Mus musculus Disc1 (Disrupted in schizophrenia 1 homolog) [Q811T9]

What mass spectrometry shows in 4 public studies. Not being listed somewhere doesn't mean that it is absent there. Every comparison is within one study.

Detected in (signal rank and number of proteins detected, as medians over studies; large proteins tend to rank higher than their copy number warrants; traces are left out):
- NIH-3T3 cells | rank 3200 of 5700 (1 study)
- microglia | rank 4700 of 7000 (1 study)

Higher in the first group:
- cytoplasmic fraction of bone marrow cells from INR leukemic mice co-cultured with bone marrow endothelial cells; Compound 27 Elovl1 inhibitor (5 days) vs vehicle: 1.5x (n=3)
- macrophages differentiated in culture from mouse Hoxb8 progenitors with M-CSF; LPS (100 ng/ml, 24 h) vs untrained: 3.1x (n=4)